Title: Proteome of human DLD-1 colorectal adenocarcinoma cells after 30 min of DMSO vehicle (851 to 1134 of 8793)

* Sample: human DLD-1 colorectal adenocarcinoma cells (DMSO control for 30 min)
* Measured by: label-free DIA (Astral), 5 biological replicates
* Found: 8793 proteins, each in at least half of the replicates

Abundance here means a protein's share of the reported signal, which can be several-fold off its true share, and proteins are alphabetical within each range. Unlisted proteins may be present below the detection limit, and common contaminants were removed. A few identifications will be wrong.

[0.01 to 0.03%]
* ABCF1 (ATP-binding cassette sub-family F member 1) [Q8NE71]
* ABRACL (Costars family protein ABRACL) [Q9P1F3]
* ACIN1 (Apoptotic chromatin condensation inducer in the nucleus) [Q9UKV3]
* ACOT7 (Cytosolic acyl coenzyme A thioester hydrolase) [O00154]
* ACTL6A (Actin-like protein 6A) [O96019]
* ADGRE5 (Adhesion G protein-coupled receptor E5) [P48960]
* ADI1 (Acireductone dioxygenase) [Q9BV57]
* AGPS (Alkyldihydroxyacetonephosphate synthase, peroxisomal) [O00116]
* ALDH18A1 (Delta-1-pyrroline-5-carboxylate synthase) [P54886]
* ALDH9A1 (4-trimethylaminobutyraldehyde dehydrogenase) [P49189]
* ANXA4 (Annexin A4) [P09525]
* ANXA7 (Annexin A7) [P20073]
* AP1B1 (AP-1 complex subunit beta-1) [Q10567]
* AP2A1 (AP-2 complex subunit alpha-1) [O95782]
* APEH (Acylamino-acid-releasing enzyme) [P13798]
* ARCN1 (Coatomer subunit delta) [P48444]
* ARHGAP1 (Rho GTPase-activating protein 1) [Q07960]
* ARL6IP1 (ADP-ribosylation factor-like protein 6-interacting protein 1) [Q15041]
* ARL6IP5 (PRA1 family protein 3) [O75915]
* ARPC1A (Actin-related protein 2/3 complex subunit 1A) [Q92747]
* ARPC2 (Actin-related protein 2/3 complex subunit 2) [O15144]
* ATP1B1 (Sodium/potassium-transporting ATPase subunit beta-1) [P05026]
* ATP5F1D (ATP synthase F(1) complex subunit delta, mitochondrial) [P30049]
* ATP5MG (ATP synthase F(0) complex subunit g, mitochondrial) [O75964]
* ATP5MK (ATP synthase F(0) complex subunit k, mitochondrial) [Q96IX5]
* ATP5PF (ATP synthase peripheral stalk subunit F6, mitochondrial) [P18859]
* ATP6V1A (V-type proton ATPase catalytic subunit A) [P38606]
* ATP6V1E1 (V-type proton ATPase subunit E 1) [P36543]
* BAX (Apoptosis regulator BAX) [Q07812]
* BCAT2 (Branched-chain-amino-acid aminotransferase, mitochondrial) [O15382]
* BLVRA (Biliverdin reductase A) [P53004]
* BPNT1 (3'(2'),5'-bisphosphate nucleotidase 1) [O95861]
* BTF3L4 (Transcription factor BTF3 homolog 4) [Q96K17]
* BZW1 (eIF5-mimic protein 2) [Q7L1Q6]
* CAT (Catalase) [P04040]
* CCDC124 (Coiled-coil domain-containing protein 124) [Q96CT7]
* CCDC47 (PAT complex subunit CCDC47) [Q96A33]
* CD2AP (CD2-associated protein) [Q9Y5K6]
* CD63 (CD63 antigen) [P08962]
* CLNS1A (Methylosome subunit pICln) [P54105]
* CLPP (ATP-dependent Clp protease proteolytic subunit, mitochondrial) [Q16740]
* CNIH4 (Protein cornichon homolog 4) [Q9P003]
* CNP (2',3'-cyclic-nucleotide 3'-phosphodiesterase) [P09543]
* COPB2 (Coatomer subunit beta') [P35606]
* COPG1 (Coatomer subunit gamma-1) [Q9Y678]
* COPS5 (COP9 signalosome complex subunit 5) [Q92905]
* CORO1A (Coronin-1A) [P31146]
* COX17 (Cytochrome c oxidase copper chaperone) [Q14061]
* CPNE3 (Copine-3) [O75131]
* CPSF7 (Cleavage and polyadenylation specificity factor subunit 7) [Q8N684]
* CRYZ (Quinone oxidoreductase) [Q08257]
* CSRP1 (Cysteine and glycine-rich protein 1) [P21291]
* CTBP2 (C-terminal-binding protein 2) [P56545]
* CTSD (Cathepsin D) [P07339]
* CYRIB (CYFIP-related Rac1 interactor B) [Q9NUQ9]
* CZIB (CXXC motif containing zinc binding protein) [Q9NWV4]
* DAZAP1 (DAZ-associated protein 1) [Q96EP5]
* DCTPP1 (dCTP pyrophosphatase 1) [Q9H773]
* DDAH1 (N(G),N(G)-dimethylarginine dimethylaminohydrolase 1) [O94760]
* DDB1 (DNA damage-binding protein 1) [Q16531]
* DDX46 (Probable ATP-dependent RNA helicase DDX46) [Q7L014]
* DDX6 (Probable ATP-dependent RNA helicase DDX6) [P26196]
* DEK (Protein DEK) [P35659]
* DFFA (DNA fragmentation factor subunit alpha) [O00273]
* DHCR24 (Delta(24)-sterol reductase) [Q15392]
* DHRS7 (Dehydrogenase/reductase SDR family member 7) [Q9Y394]
* DIS3L2 (DIS3-like exonuclease 2) [Q8IYB7]
* DLAT (Dihydrolipoyllysine-residue acetyltransferase component of pyruvate dehydrogenase complex, mitochondrial) [P10515]
* DLST (Dihydrolipoyllysine-residue succinyltransferase component of 2-oxoglutarate dehydrogenase complex, mitochondrial) [P36957]
* DNAJA2 (DnaJ homolog subfamily A member 2) [O60884]
* DNAJB1 (DnaJ homolog subfamily B member 1) [P25685]
* DNAJC8 (DnaJ homolog subfamily C member 8) [O75937]
* DNAJC9 (DnaJ homolog subfamily C member 9) [Q8WXX5]
* DPM1 (Dolichol-phosphate mannosyltransferase subunit 1) [O60762]
* DPY30 (Protein dpy-30 homolog) [Q9C005]
* DSG2 (Desmoglein-2) [Q14126]
* DSP (Desmoplakin) [P15924]
* DYNLRB1 (Dynein light chain roadblock-type 1) [Q9NP97]
* EHD1 (EH domain-containing protein 1) [Q9H4M9]
* EIF2A (Eukaryotic translation initiation factor 2A) [Q9BY44]
* EIF4B (Eukaryotic translation initiation factor 4B) [P23588]
* EIF4E (Eukaryotic translation initiation factor 4E) [P06730]
* EIF4G2 (Eukaryotic translation initiation factor 4 gamma 2) [P78344]
* EIF5 (Eukaryotic translation initiation factor 5) [P55010]
* ENO2 (Gamma-enolase) [P09104]
* ENSA (Alpha-endosulfine) [O43768]
* ESYT1 (Extended synaptotagmin-1) [Q9BSJ8]
* FARSA (Phenylalanine--tRNA ligase alpha subunit) [Q9Y285]
* FAT1 (Protocadherin Fat 1) [Q14517]
* FDFT1 (Squalene synthase) [P37268]
* FKBP2 (Peptidyl-prolyl cis-trans isomerase FKBP2) [P26885]
* FNBP1L (Formin-binding protein 1-like) [Q5T0N5]
* FUBP3 (Far upstream element-binding protein 3) [Q96I24]
* GCLC (Glutamate--cysteine ligase catalytic subunit) [P48506]
* GCN1 (Stalled ribosome sensor GCN1) [Q92616]
* GCSH (Glycine cleavage system H protein, mitochondrial) [P23434]
* GNB1 (Guanine nucleotide-binding protein G(I)/G(S)/G(T) subunit beta-1) [P62873]
* H2AC21 (Histone H2A type 2-B) [Q8IUE6]
* HDAC1 (Histone deacetylase 1) [Q13547]
* HDGFL2 (Hepatoma-derived growth factor-related protein 2) [Q7Z4V5]
* HDHD5 (Haloacid dehalogenase-like hydrolase domain-containing 5) [Q9BXW7]
* HMGN2 (Non-histone chromosomal protein HMG-17) [P05204]
* HNRNPLL (Heterogeneous nuclear ribonucleoprotein L-like) [Q8WVV9]
* HNRNPUL1 (Heterogeneous nuclear ribonucleoprotein U-like protein 1) [Q9BUJ2]
* HP1BP3 (Heterochromatin protein 1-binding protein 3) [Q5SSJ5]
* HSCB (Iron-sulfur cluster co-chaperone protein HscB) [Q8IWL3]
* HSD17B4 (Peroxisomal multifunctional enzyme type 2) [P51659]
* INF2 (Inverted formin-2) [Q27J81]
* IPO4 (Importin-4) [Q8TEX9]
* ISG15 (Ubiquitin-like protein ISG15) [P05161]
* ITGA3 (Integrin alpha-3) [P26006]
* KPNA1 (Importin subunit alpha-5) [P52294]
* KPNA3 (Importin subunit alpha-4) [O00505]
* KPNA4 (Importin subunit alpha-3) [O00629]
* KTN1 (Kinectin) [Q86UP2]
* LGALS3BP (Galectin-3-binding protein) [Q08380]
* LSM1 (U6 snRNA-associated Sm-like protein LSm1) [O15116]
* LSM4 (U6 snRNA-associated Sm-like protein LSm4) [Q9Y4Z0]
* LSM7 (U6 snRNA-associated Sm-like protein LSm7) [Q9UK45]
* LUC7L2 (Putative RNA-binding protein Luc7-like 2) [Q9Y383]
* LYN (Tyrosine-protein kinase Lyn) [P07948]
* LYPLA2 (Acyl-protein thioesterase 2) [O95372]
* MAD2L1 (Mitotic spindle assembly checkpoint protein MAD2A) [Q13257]
* MARCKS (Myristoylated alanine-rich C-kinase substrate) [P29966]
* MARS1 (Methionine--tRNA ligase, cytoplasmic) [P56192]
* MCM3 (DNA replication licensing factor MCM3) [P25205]
* MCM5 (DNA replication licensing factor MCM5) [P33992]
* MCTS1 (Malignant T-cell-amplified sequence 1) [Q9ULC4]
* ME2 (NAD-dependent malic enzyme, mitochondrial) [P23368]
* METAP1 (Methionine aminopeptidase 1) [P53582]
* MGST1 (Microsomal glutathione S-transferase 1) [P10620]
* MOGS (Mannosyl-oligosaccharide glucosidase) [Q13724]
* MTHFD2 (Bifunctional methylenetetrahydrofolate dehydrogenase/cyclohydrolase, mitochondrial) [P13995]
* MYBBP1A (Myb-binding protein 1A) [Q9BQG0]
* NAA10 (N-alpha-acetyltransferase 10) [P41227]
* NAA15 (N-alpha-acetyltransferase 15, NatA auxiliary subunit) [Q9BXJ9]
* NAA50 (N-alpha-acetyltransferase 50) [Q9GZZ1]
* NDUFB10 (NADH dehydrogenase [ubiquinone] 1 beta subcomplex subunit 10) [O96000]
* NDUFS1 (NADH-ubiquinone oxidoreductase 75 kDa subunit, mitochondrial) [P28331]
* NDUFS3 (NADH dehydrogenase [ubiquinone] iron-sulfur protein 3, mitochondrial) [O75489]
* NDUFS6 (NADH dehydrogenase [ubiquinone] iron-sulfur protein 6, mitochondrial) [O75380]
* NHERF1 (Na(+)/H(+) exchange regulatory cofactor NHE-RF1) [O14745]
* NOP2 (28S rRNA (cytosine(4447)-C(5))-methyltransferase) [P46087]
* NPEPPS (Puromycin-sensitive aminopeptidase) [P55786]
* NSUN2 (RNA cytosine C(5)-methyltransferase NSUN2) [Q08J23]
* NUCB2 (Nucleobindin-2) [P80303]
* NUMA1 (Nuclear mitotic apparatus protein 1) [Q14980]
* NUP50 (Nuclear pore complex protein Nup50) [Q9UKX7]
* NUP62 (Nuclear pore glycoprotein p62) [P37198]
* OSBP (Oxysterol-binding protein 1) [P22059]
* OXCT1 (Succinyl-CoA:3-ketoacid coenzyme A transferase 1, mitochondrial) [P55809]
* P4HA1 (Prolyl 4-hydroxylase subunit alpha-1) [P13674]
* PABPN1 (Polyadenylate-binding protein 2) [Q86U42]
* PAK2 (Serine/threonine-protein kinase PAK 2) [Q13177]
* PAPSS1 (Bifunctional 3'-phosphoadenosine 5'-phosphosulfate synthase 1) [O43252]
* PCK2 (Phosphoenolpyruvate carboxykinase [GTP], mitochondrial) [Q16822]
* PCMT1 (Protein-L-isoaspartate(D-aspartate) O-methyltransferase) [P22061]
* PCNP (PEST proteolytic signal-containing nuclear protein) [Q8WW12]
* PDCD6 (Programmed cell death protein 6) [O75340]
* PDHB (Pyruvate dehydrogenase E1 component subunit beta, mitochondrial) [P11177]
* PDXK (Pyridoxal kinase) [O00764]
* PEPD (Xaa-Pro dipeptidase) [P12955]
* PFAS (Phosphoribosylformylglycinamidine synthase) [O15067]
* PFDN1 (Prefoldin subunit 1) [O60925]
* PFDN6 (Prefoldin subunit 6) [O15212]
* PFKL (ATP-dependent 6-phosphofructokinase, liver type) [P17858]
* PGM1 (Phosphoglucomutase-1) [P36871]
* PGM3 (Phosphoacetylglucosamine mutase) [O95394]
* PGRMC2 (Membrane-associated progesterone receptor component 2) [O15173]
* PIN1 (Peptidyl-prolyl cis-trans isomerase NIMA-interacting 1) [Q13526]
* PITPNB (Phosphatidylinositol transfer protein beta isoform) [P48739]
* PKP2 (Plakophilin-2) [Q99959]
* PLS3 (Plastin-3) [P13797]
* POR (NADPH--cytochrome P450 reductase) [P16435]
* PPID (Peptidyl-prolyl cis-trans isomerase D) [Q08752]
* PPIF (Peptidyl-prolyl cis-trans isomerase F, mitochondrial) [P30405]
* PPP2R2A (Serine/threonine-protein phosphatase 2A 55 kDa regulatory subunit B alpha isoform) [P63151]
* PRMT5 (Protein arginine N-methyltransferase 5) [O14744]
* PRPF40A (Pre-mRNA-processing factor 40 homolog A) [O75400]
* PRPS1 (Ribose-phosphate pyrophosphokinase 1) [P60891]
* PRPS2 (Ribose-phosphate pyrophosphokinase 2) [P11908]
* PRRC1 (Protein PRRC1) [Q96M27]
* PSMB3 (Proteasome subunit beta type-3) [P49720]
* PSMD12 (26S proteasome non-ATPase regulatory subunit 12) [O00232]
* PSMD5 (26S proteasome non-ATPase regulatory subunit 5) [Q16401]
* PSMD6 (26S proteasome non-ATPase regulatory subunit 6) [Q15008]
* PSMD8 (26S proteasome non-ATPase regulatory subunit 8) [P48556]
* PSMD9 (26S proteasome non-ATPase regulatory subunit 9) [O00233]
* PSMF1 (Proteasome inhibitor PI31 subunit) [Q92530]
* PSPC1 (Paraspeckle component 1) [Q8WXF1]
* RAB21 (Ras-related protein Rab-21) [Q9UL25]
* RAB25 (Ras-related protein Rab-25) [P57735]
* RAB8A (Ras-related protein Rab-8A) [P61006]
* RAC2 (Ras-related C3 botulinum toxin substrate 2) [P15153]
* RBM14 (RNA-binding protein 14) [Q96PK6]
* RBM25 (RNA-binding protein 25) [P49756]
* RBM39 (RNA-binding protein 39) [Q14498]
* RCC1 (Regulator of chromosome condensation) [P18754]
* RCN2 (Reticulocalbin-2) [Q14257]
* REEP5 (Receptor expression-enhancing protein 5) [Q00765]
* RHOG (Rho-related GTP-binding protein RhoG) [P84095]
* RNPEP (Aminopeptidase B) [Q9H4A4]
* RNPS1 (RNA-binding protein with serine-rich domain 1) [Q15287]
* RPRD1B (Regulation of nuclear pre-mRNA domain-containing protein 1B) [Q9NQG5]
* RRM1 (Ribonucleoside-diphosphate reductase large subunit) [P23921]
* RSL1D1 (Ribosomal L1 domain-containing protein 1) [O76021]
* S100A14 (Protein S100-A14) [Q9HCY8]
* SAE1 (SUMO-activating enzyme subunit 1) [Q9UBE0]
* SCARB2 (Lysosome membrane protein 2) [Q14108]
* SCOC (Short coiled-coil protein) [Q9UIL1]
* SCP2 (Sterol carrier protein 2) [P22307]
* SCRN1 (Secernin-1) [Q12765]
* SDF2L1 (Stromal cell-derived factor 2-like protein 1) [Q9HCN8]
* SDHA (Succinate dehydrogenase [ubiquinone] flavoprotein subunit, mitochondrial) [P31040]
* SEC11A (Signal peptidase complex catalytic subunit SEC11A) [P67812]
* SEC22B (Vesicle-trafficking protein SEC22b) [O75396]
* SEPTIN11 (Septin-11) [Q9NVA2]
* SEPTIN7 (Septin-7) [Q16181]
* SEPTIN9 (Septin-9) [Q9UHD8]
* SF1 (Splicing factor 1) [Q15637]
* SF3A3 (Splicing factor 3A subunit 3) [Q12874]
* SF3B3 (Splicing factor 3B subunit 3) [Q15393]
* SFXN1 (Sideroflexin-1) [Q9H9B4]
* SGTA (Small glutamine-rich tetratricopeptide repeat-containing protein alpha) [O43765]
* SLC25A24 (Mitochondrial adenyl nucleotide antiporter SLC25A24) [Q6NUK1]
* SLC29A1 (Equilibrative nucleoside transporter 1) [Q99808]
* SLC7A1 (High affinity cationic amino acid transporter 1) [P30825]
* SLC7A5 (Large neutral amino acids transporter small subunit 1) [Q01650]
* SMAP (Small acidic protein) [O00193]
* SMARCC1 (SWI/SNF complex subunit SMARCC1) [Q92922]
* SMS (Spermine synthase) [P52788]
* SMU1 (WD40 repeat-containing protein SMU1) [Q2TAY7]
* SNRNP70 (U1 small nuclear ribonucleoprotein 70 kDa) [P08621]
* SNRPA1 (U2 small nuclear ribonucleoprotein A') [P09661]
* SNRPD1 (Small nuclear ribonucleoprotein Sm D1) [P62314]
* SNX3 (Sorting nexin-3) [O60493]
* SP100 (Nuclear autoantigen Sp-100) [P23497]
* SPCS1 (Signal peptidase complex subunit 1) [Q9Y6A9]
* SPCS3 (Signal peptidase complex subunit 3) [P61009]
* SRI (Sorcin) [P30626]
* SRRM1 (Serine/arginine repetitive matrix protein 1) [Q8IYB3]
* STAT1 (Signal transducer and activator of transcription 1-alpha/beta) [P42224]
* STT3A (Dolichyl-diphosphooligosaccharide--protein glycosyltransferase subunit STT3A) [P46977]
* SUCLG1 (Succinate--CoA ligase [ADP/GDP-forming] subunit alpha, mitochondrial) [P53597]
* SUGT1 (Protein SGT1 homolog) [Q9Y2Z0]
* SYNGR2 (Synaptogyrin-2) [O43760]
* TBCB (Tubulin-folding cofactor B) [Q99426]
* TCOF1 (Treacle protein) [Q13428]
* TECR (Very-long-chain enoyl-CoA reductase) [Q9NZ01]
* TGM2 (Protein-glutamine gamma-glutamyltransferase 2) [P21980]
* TIAL1 (Nucleolysin TIAR) [Q01085]
* TM9SF3 (Transmembrane 9 superfamily member 3) [Q9HD45]
* TMCO1 (Calcium load-activated calcium channel) [Q9UM00]
* TMEM43 (Transmembrane protein 43) [Q9BTV4]
* TOMM20 (Mitochondrial import receptor subunit TOM20 homolog) [Q15388]
* TOP2A (DNA topoisomerase 2-alpha) [P11388]
* TOP3B (DNA topoisomerase 3-beta-1) [O95985]
* TRA2A (Transformer-2 protein homolog alpha) [Q13595]
* TRMT10C (tRNA methyltransferase 10 homolog C) [Q7L0Y3]
* TTLL12 (Tubulin--tyrosine ligase-like protein 12) [Q14166]
* TUBB2A (Tubulin beta-2A chain) [Q13885]
* TXNDC12 (Thioredoxin domain-containing protein 12) [O95881]
* TXNL1 (Thioredoxin-like protein 1) [O43396]
* TXNRD1 (Thioredoxin reductase 1, cytoplasmic) [Q16881]
* UBE2M (NEDD8-conjugating enzyme Ubc12) [P61081]
* UBTF (Nucleolar transcription factor 1) [P17480]
* UCHL3 (Ubiquitin carboxyl-terminal hydrolase isozyme L3) [P15374]
* UFM1 (Ubiquitin-fold modifier 1) [P61960]
* UGGT1 (UDP-glucose:glycoprotein glucosyltransferase 1) [Q9NYU2]
* UMPS (Uridine 5'-monophosphate synthase) [P11172]
* UQCRB (Cytochrome b-c1 complex subunit 7) [P14927]
* UQCRQ (Cytochrome b-c1 complex subunit 8) [O14949]
* USO1 (General vesicular transport factor p115) [O60763]
* USP5 (Ubiquitin carboxyl-terminal hydrolase 5) [P45974]
* USP7 (Ubiquitin carboxyl-terminal hydrolase 7) [Q93009]
* VAPB (Vesicle-associated membrane protein-associated protein B/C) [O95292]
* VPS26A (Vacuolar protein sorting-associated protein 26A) [O75436]
* VPS29 (Vacuolar protein sorting-associated protein 29) [Q9UBQ0]
* VSNL1 (Visinin-like protein 1) [P62760]
* YBX3 (Y-box-binding protein 3) [P16989]
* ZMPSTE24 (CAAX prenyl protease 1 homolog) [O75844]
* ZNF207 (BUB3-interacting and GLEBS motif-containing protein ZNF207) [O43670]
* ZNF609 (Zinc finger protein 609) [O15014]
* ZYX (Zyxin) [Q15942]